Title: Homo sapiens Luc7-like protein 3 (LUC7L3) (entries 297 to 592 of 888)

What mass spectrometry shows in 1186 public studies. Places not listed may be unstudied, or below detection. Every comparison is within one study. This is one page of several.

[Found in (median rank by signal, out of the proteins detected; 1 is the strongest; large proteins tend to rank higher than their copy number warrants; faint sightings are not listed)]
pancreas	#1600 of 6200 (3 studies, 1300 to 2900)
RH36 cells	#1300 of 4300 (1 study)
SW48 cells	#1200 of 3400 (1 study)
OCI cells	#1100 of 2900 (1 study)
CD8+ T cells	#1100 of 2800 (2 studies, 800 to 1300)
U2OS cells	#1400 of 5000 (19 studies, middle half 1100 to 1700)
patient-derived glioblastoma cells	#1300 of 4100 (1 study)
SET-2 cells	#1600 of 5900 (1 study)
SD-1 cells	#1500 of 5700 (1 study)
MEL202 R625G-DEG cells	#1800 of 7900 (1 study)
MEG-01 cells	#1700 of 7300 (2 studies, 1600 to 1900)
lentoid bodies	#1900 of 8700 (1 study)
KARPAS-45 cells	#1200 of 3400 (1 study)
NCI-H23 cells	#1500 of 5400 (2 studies, 1200 to 1800)
bone marrow leukemic blasts	#950 of 2200 (1 study)
low-grade serous ovarian carcinoma cell lines	#1500 of 5500 (1 study)
IMR-90 cells	#1800 of 7500 (1 study)
AC16 cells (Homo sapiens with Severe acute respiratory syndrome coronavirus 2)	#1400 of 4400 (1 study)
retinal pigment epithelium	#1700 of 7100 (1 study)
CD34+ bone marrow cells	#1300 of 4100 (1 study)
TT cells	#1900 of 8100 (1 study)
NB4 cells	#1500 of 4900 (2 studies, 1100 to 1800)
H1975 cells	#1100 of 3000 (1 study)
MCF-7 cells	#1400 of 4600 (33 studies, middle half 1000 to 1900)
colorectal cancer organoids	#1700 of 6200 (3 studies, 730 to 2000)
EA.hy926 cells	#1900 of 7900 (2 studies, 1800 to 2000)
H4 neuroglioma cells	#1200 of 3500 (1 study)
placental villi	#1200 of 3200 (1 study)
lymphoblastoid cells	#1300 of 3600 (2 studies, 1200 to 1300)
breast cell lines	#1000 of 2300 (1 study)
Huh7 cells (Homo sapiens with Severe acute respiratory syndrome coronavirus 2)	#1600 of 5900 (2 studies, 1500 to 1800)
MDA-MB-231-LM2 cells	#1600 of 5600 (1 study)
intestinal epithelial cell monolayers	#1600 of 5500 (1 study)
intermediate monocytes	#1400 of 4100 (1 study)
H4 cells	#1500 of 5100 (1 study)
SW1990 cells	#1800 of 7000 (1 study)
2102Ep cells	#1200 of 3200 (1 study)
Huh-7 Lunet cells	#1100 of 2700 (1 study)
HPNE cells	#1500 of 4900 (1 study)
SK-N-SH cells (Homo sapiens with Severe acute respiratory syndrome coronavirus 2)	#1500 of 4600 (1 study)
C1R cells	#1000 of 2200 (1 study)
LN-229 cells	#1200 of 2900 (1 study)
naive pluripotent stem cells	#1400 of 4300 (1 study)
enteroids	#1700 of 6300 (1 study)
CD8+ CAR-T cells	#1700 of 6400 (1 study)
choroid plexus organoids	#1700 of 6300 (1 study)
WM-266-4 cells	#1100 of 2500 (1 study)
iPSC-derived cortical neurons	#1600 of 5500 (2 studies, 1600 to 1700)
adipose-derived stem cells	#1200 of 3100 (1 study)
internal thoracic artery endothelial cells	#1200 of 3000 (1 study)
fibroblasts (Homo sapiens with human cytomegalovirus)	#1800 of 6600 (1 study)
SaOS-2 cells	#1600 of 5400 (2 studies, 1500 to 1800)
BEAS-2B cells	#1600 of 5100 (2 studies, 1500 to 1600)
1411H cells	#1000 of 2100 (1 study)
T cells	#1400 of 4000 (5 studies, 1000 to 1500)
JSQ-3 cells	#1300 of 3300 (1 study)
N/TERT keratinocytes	#1500 of 4700 (1 study)
LNCaP cells	#1600 of 5000 (8 studies, middle half 1300 to 2300)
BT-474 cells	#1700 of 5800 (4 studies, 1300 to 1800)
MDA-MB-231 cells	#1600 of 4800 (32 studies, middle half 1200 to 1800)
mesenchymal stem cells	#1600 of 4800 (4 studies, 1300 to 2100)
blastocyst	#1700 of 5800 (1 study)
dermal lymphatic endothelial cells	#1500 of 4600 (1 study)
A431 cells	#1800 of 6200 (4 studies, 880 to 2900)
C-28/I2 cells	#1400 of 3800 (1 study)
vertebra	#1700 of 5700 (1 study)
kidney organoids	#1400 of 3800 (2 studies, 1200 to 1600)
BxPC-3 cells	#1300 of 3300 (3 studies, 1300 to 1600)
SCaBER cells	#1700 of 5400 (1 study)
lung	#1700 of 5300 (6 studies, 1100 to 3500)
iPSC-derived cardiomyocytes	#1800 of 6000 (7 studies, 1200 to 2700)
umbilical cord blood	#1100 of 2200 (1 study)
peripheral blood leukocytes	#1500 of 4100 (1 study)
HPAC cells	#1500 of 4300 (2 studies)
liver spheroids	#1800 of 5900 (1 study)
bone marrow mesenchymal progenitor cells	#1400 of 3500 (1 study)
VCaP cells	#1800 of 6300 (2 studies, 1300 to 2400)
SKOV3-IP1 cells	#1800 of 6300 (1 study)
ovarian tumor	#2000 of 7300 (3 studies, 1800 to 2300)
DAOY cells	#1800 of 5900 (2 studies, 1700 to 1900)
placental villi (Homo sapiens with Zika virus)	#1300 of 3200 (1 study)
THP-1 macrophages	#1600 of 4900 (7 studies, 1100 to 2300)
HFE cells	#960 of 1700 (1 study)
A549 cells (Homo sapiens with Severe acute respiratory syndrome coronavirus 2)	#1500 of 4100 (4 studies, 1300 to 1900)
H460 cells	#1600 of 4800 (2 studies, 800 to 2400)
alveolar type 2 epithelial cells	#1200 of 2600 (1 study)
H1792 cells	#1300 of 2900 (1 study)
brain endothelial cells	#2200 of 8500 (1 study)
HFFF-TERT fibroblasts (Homo sapiens with human cytomegalovirus)	#1800 of 5800 (1 study)
SW480 and SW620 cells	#1400 of 3700 (1 study)
SK-OV-3 cells	#1500 of 3900 (5 studies, 820 to 2900)
chronic lymphocytic leukemia cells	#1500 of 3800 (3 studies, 1400 to 1700)
DU145 cells	#1900 of 6200 (2 studies, 1600 to 2200)
SNU-387 cells	#1900 of 6300 (2 studies, 1200 to 2600)
tumor pericytes	#1800 of 5600 (1 study)
pancreatic tumor	#2200 of 8200 (2 studies, 1600 to 2700)
breast tumor	#1500 of 3700 (4 studies, 1000 to 2000)
MDA-MB-415 cells	#1500 of 4000 (1 study)
Caki-1 cells	#1200 of 2300 (2 studies, 800 to 1500)
ovarian carcinoma	#1600 of 4400 (1 study)
dermal fibroblasts	#1900 of 5800 (7 studies, 900 to 3300)
patient-derived tumoroids	#2000 of 6600 (1 study)
ChiPS4 cells	#1500 of 3900 (1 study)
CHP-212 cells	#1100 of 1900 (1 study)
NCI-H929 cells	#2300 of 8500 (1 study)
kidney endothelial cells	#2300 of 8500 (1 study)
Huh1 cells	#1900 of 5900 (2 studies, 1600 to 2200)
RC-K8 cells	#2200 of 7800 (1 study)
NCI-H1568 cells	#2100 of 7200 (1 study)
triple-negative breast cancer cells	#1200 of 2300 (1 study)
KMS-34 cells	#1700 of 4700 (1 study)
CD8+ T cell clones	#1300 of 2800 (1 study)
HaCaT cells	#1900 of 5800 (5 studies, 760 to 2200)
HUVEC	#2000 of 6300 (6 studies, 1000 to 2700)
HepG2 cells	#2000 of 6200 (19 studies, middle half 1600 to 2200)
dermal microvascular endothelial cells	#2000 of 6700 (2 studies, 1800 to 2300)
AC16 cells	#2000 of 6500 (2 studies, 1900 to 2100)
glioblastoma stem cells	#1400 of 2900 (2 studies, 1100 to 1600)
SCC61 cells	#1400 of 3300 (1 study)
lung endothelial cells	#2300 of 8500 (1 study)
EGI-1 cells	#1900 of 5800 (1 study)
T24 cells	#1400 of 3000 (3 studies, 530 to 2300)
liver sinusoidal endothelial cells	#2100 of 6800 (1 study)
HD-MB03 cells	#1700 of 4300 (2 studies, 1100 to 2200)
92-1 cells	#1400 of 2900 (1 study)
NCM460 cells	#940 of 1300 (1 study)
endothelial cells	#1700 of 4300 (1 study)
cardiac endothelial cells	#2400 of 8400 (1 study)
SUIT-2 cells	#1300 of 2500 (1 study)
epidermis	#1300 of 2400 (2 studies, 1200 to 1300)
PANC-1 and stellate cell co-culture	#1200 of 2200 (1 study)
HSMM-C3 cells	#1700 of 4100 (1 study)
iPSC-derived endothelial cells	#2100 of 6700 (1 study)
cardiac microtissue	#1500 of 3300 (1 study)
SW1710 cells	#1300 of 2500 (1 study)
U251 cells	#1900 of 5400 (3 studies, 1600 to 3400)
ACHN cells	#1500 of 3400 (1 study)
transplanted colon organoids	#1800 of 4700 (1 study)
AsPC-1 cells	#1600 of 4000 (3 studies, 1300 to 1800)
iPSC-derived podocytes	#1500 of 3400 (1 study)
RMG-1 cells	#1300 of 2500 (1 study)
Hs 578T cells	#2000 of 5600 (2 studies, 1200 to 2700)
esophagus	#1800 of 4700 (2 studies)
prostate cancer organoids	#2200 of 7100 (1 study)
teratoma	#1500 of 3400 (1 study)
SiHa cells (Homo sapiens with Human papillomavirus type 16)	#1700 of 3900 (1 study)
head and neck squamous cell carcinoma tumor	#2500 of 9200 (1 study)
Burkitt lymphoma tumor	#1800 of 4900 (1 study)
PL45 cells	#1300 of 2500 (1 study)
pancreatic stellate cells	#1700 of 4200 (1 study)
aortic endothelial cells	#2100 of 6100 (2 studies, 1900 to 2300)
NUGC cells	#1300 of 2200 (1 study)
BJ-5ta cells	#2200 of 6400 (1 study)
blood outgrowth endothelial cells	#2500 of 8300 (1 study)
MCF10A cells	#2000 of 5600 (9 studies, middle half 1600 to 2100)
low-density neutrophils	#1500 of 3200 (1 study)
1321N1 cells	#2800 of 11000 (1 study)
skeletal muscle myotubes	#1600 of 3300 (1 study)
HFF-1 cells	#2300 of 7200 (2 studies, 1900 to 2700)
pancreatic duct-like organoids	#2000 of 5200 (2 studies, 1100 to 2800)
bone marrow plasma cells	#1900 of 4900 (2 studies, 1800 to 2000)
DLD-1 cells	#1700 of 3800 (9 studies, middle half 1300 to 1700)
SW1463 cells	#2500 of 8600 (1 study)
OE19 cells	#1600 of 3200 (1 study)
PC-3 cells	#2000 of 5200 (9 studies, middle half 1600 to 2100)
cholangiocytes	#2400 of 7500 (1 study)
DKFZ-BT40 cells	#2100 of 5600 (1 study)
RD cells (Homo sapiens with Enterovirus A71)	#1400 of 2600 (1 study)
ARPE-19 cells	#2200 of 6600 (2 studies, 1400 to 3100)
HFF-1 cells (Homo sapiens with Human betaherpesvirus 5)	#2000 of 5100 (1 study)
colorectal tumor	#2000 of 5100 (4 studies, 1700 to 3300)
melanoma	#2400 of 7300 (3 studies, 2300 to 2700)
urothelial tumoroids	#1700 of 3800 (1 study)
metastatic pancreatic ductal adenocarcinoma tumor	#2300 of 7000 (1 study)
synovial membrane	#2300 of 7000 (1 study)
urothelial tumor cells	#1700 of 3700 (1 study)
hepatic stellate cells	#2200 of 6400 (1 study)
JHOC-5 cells	#2300 of 6900 (2 studies, 2100 to 2500)
HPAF-II cells	#1700 of 3800 (2 studies, 1700 to 1800)
liver endothelial cells	#2600 of 8400 (1 study)
epithelial cells	#1500 of 2900 (1 study)
THP-1 cells (Homo sapiens with Mycobacterium marinum)	#1600 of 3100 (1 study)
Caki-2 cells	#1600 of 3300 (1 study)
coronary artery endothelial cells	#2000 of 4700 (3 studies, 1200 to 2000)
QH cells	#1700 of 3500 (1 study)
RCC4 cells	#2300 of 6300 (1 study)
GAMG cells	#2400 of 7000 (2 studies, 2300 to 2500)
MKN cells	#1400 of 2200 (1 study)
Huh7 cells (Homo sapiens with SARS coronavirus)	#2300 of 6500 (1 study)
SK-MEL-147 cells	#2600 of 8000 (1 study)
MDA-MB-435 cells	#1300 of 2000 (1 study)
cortical organoids	#2000 of 4900 (4 studies, 1200 to 3600)
foreskin fibroblasts	#1600 of 3000 (3 studies, 1400 to 1900)
OMM2.5 cells	#1700 of 3400 (1 study)
jejunal enteroids	#2400 of 6700 (1 study)
pluripotent stem cell-derived neurons	#1900 of 4100 (1 study)
A549-ACE2 cells (Homo sapiens with Severe acute respiratory syndrome-related coronavirus)	#2200 of 5700 (1 study)
WPMY-1 cells	#1600 of 3100 (1 study)
pleura	#2200 of 5500 (1 study)
Panc 10.05 cells	#2200 of 5500 (1 study)
endothelial colony forming cells	#2700 of 8300 (1 study)
HCA2 fibroblasts	#1300 of 2000 (1 study)
HPDE cells	#1500 of 2500 (1 study)
HCCLM3 cells	#2300 of 5800 (1 study)
craniopharyngioma	#2200 of 5300 (1 study)
myotubes	#2100 of 4800 (1 study)
umbilical vein endothelial cells	#2200 of 5400 (5 studies, 1100 to 3800)
iPSC-derived cardioids	#2000 of 4600 (1 study)
stem cell-derived cardiomyocyte aggregates	#1900 of 4000 (1 study)
H1688 cells	#1400 of 2200 (1 study)
epidermis of skin equivalent	#1800 of 3700 (1 study)
CFPAC-1 cells	#1400 of 2100 (1 study)
KGN cells	#1900 of 4100 (3 studies, 1600 to 2000)
granulosa cells	#2000 of 4600 (3 studies, 1800 to 2600)
IGROV1 cells	#2200 of 5200 (1 study)
liver metastasis	#2500 of 7000 (1 study)
GP2d cells	#2400 of 6200 (1 study)
NCI-H292 cells	#2300 of 6000 (1 study)
NCI-H660 cells	#2900 of 9500 (1 study)
CuFi-5 cells	#1800 of 3700 (1 study)
ACH-3P cells	#1500 of 2600 (1 study)
keratinocytes	#1900 of 4100 (6 studies, 1700 to 2300)
Capan-2 cells	#1500 of 2400 (3 studies, 1500 to 1600)
C3A cells	#1800 of 3400 (1 study)
diffuse intrinsic pontine glioma cells	#1600 of 2600 (1 study)
pancreatic tumor epithelium	#1700 of 3200 (1 study)
skull	#2000 of 4200 (2 studies)
monocyte-derived mature dendritic cells	#1900 of 3900 (1 study)
RPE1 cells	#1900 of 3800 (4 studies, 1000 to 2300)
articular chondrocytes	#2600 of 7200 (1 study)
colon	#2000 of 4400 (3 studies, 1400 to 2100)
CD4+ CAR-T cells	#2200 of 5100 (1 study)
regulatory T cells	#1700 of 3100 (1 study)
urinary bladder	#2100 of 4600 (1 study)
myoblasts (Homo sapiens with Zika virus)	#1800 of 3300 (1 study)
NIH:OVCAR-3 cells	#2200 of 4900 (1 study)
skin tumor	#2500 of 6500 (1 study)
cortical neurons	#1400 of 2200 (1 study)
podocytes	#1700 of 2900 (1 study)
myoblasts	#1800 of 3400 (1 study)
synovial fibroblasts	#2000 of 4100 (2 studies, 1400 to 2500)
induced neurons	#2600 of 6700 (4 studies, 1600 to 5000)
NCI-H1975 cells	#2300 of 5500 (2 studies, 1400 to 3200)
HBEC3-KT cells	#2100 of 4600 (1 study)
monocytes	#1800 of 3400 (2 studies, 1700 to 1900)
neutrophils	#1700 of 3000 (3 studies, 1300 to 2400)
skin fibroblasts	#2000 of 4000 (6 studies, 1700 to 2400)
UMRC-2 cells	#1500 of 2400 (1 study)
monocyte-derived mature dendritic cells (Homo sapiens with Human alphaherpesvirus 1)	#2000 of 3900 (1 study)
conventional CD4+ T cells	#1700 of 3000 (1 study)
dental pulp stem cells	#2100 of 4400 (1 study)
UM-UC-3 cells	#2000 of 4100 (2 studies, 2000 to 2100)
placenta barrier model	#2700 of 7000 (1 study)
UPMM3 cells	#1800 of 3200 (1 study)
differentiated neural progenitor cells	#2500 of 5900 (1 study)
pheochromocytoma cells	#1900 of 3600 (1 study)
mature monocyte-derived dendritic cells (Homo sapiens with human herpesvirus 1)	#2000 of 3800 (1 study)
brain	#2400 of 5700 (2 studies, 1800 to 3000)
VM-Cub-1 cells	#1600 of 2400 (1 study)
BT-549 cells	#2500 of 5900 (4 studies, 870 to 2900)
iPSC-derived astrocytes	#2700 of 6800 (4 studies, 2000 to 3000)
SK-HEP-1 cells	#1900 of 3600 (1 study)
colon goblet cells	#2700 of 6800 (1 study)
lung tumor	#2200 of 4700 (5 studies, 1900 to 3700)
oral squamous cell carcinoma	#2200 of 4600 (1 study)
ES-2 cells	#2300 of 4800 (1 study)
brain microvascular endothelial cells	#2300 of 4900 (5 studies, 1600 to 2500)
kidney tubulointerstitium	#2700 of 6800 (1 study)
valve interstitial cells	#2900 of 7600 (1 study)
mature monocyte-derived dendritic cells	#2000 of 3800 (1 study)
Hs 766T cells	#1600 of 2400 (2 studies, 1400 to 1800)
DKFZ-BT66 cells	#2500 of 5700 (1 study)
NCI-H838 cells	#1900 of 3100 (1 study)
microglia	#2800 of 7200 (1 study)
bronchial epithelial cells	#2200 of 4600 (2 studies, 1800 to 2700)
fibroblasts	#2800 of 7000 (4 studies, 2000 to 3000)
esophageal epithelium	#1700 of 2500 (1 study)
skin organoid epidermis	#2800 of 7100 (1 study)
vertebra bone marrow	#2500 of 5400 (1 study)
CD4+CCR6+ T cells	#2400 of 5000 (1 study)
KURAMOCHI cells	#2400 of 5100 (1 study)
myospheres	#1700 of 2500 (1 study)
monocyte-derived mature dendritic cells (Homo sapiens with Human alphaherpesvirus 2)	#2100 of 3900 (1 study)
endometrium	#2100 of 4000 (1 study)
activated CD4+ T cells	#2000 of 3400 (1 study)
limbal epithelial stem cells	#2100 of 4100 (1 study)
jejunal enterocytes	#2600 of 6200 (1 study)
CD3+ T cells	#1900 of 3100 (1 study)
jejunal mucosa	#2700 of 6400 (1 study)
HMEC-1 cells	#1900 of 3300 (1 study)
breast	#2700 of 6600 (2 studies, 1200 to 4200)
cardiac organoids	#2400 of 5200 (2 studies, 2000 to 2900)
UPMM2 cells	#1800 of 3000 (1 study)
iPSC-derived myoblasts	#2600 of 5700 (1 study)
hepatocytes	#2300 of 4500 (5 studies, 2200 to 2700)
midbrain organoids	#2200 of 4400 (2 studies, 1200 to 3300)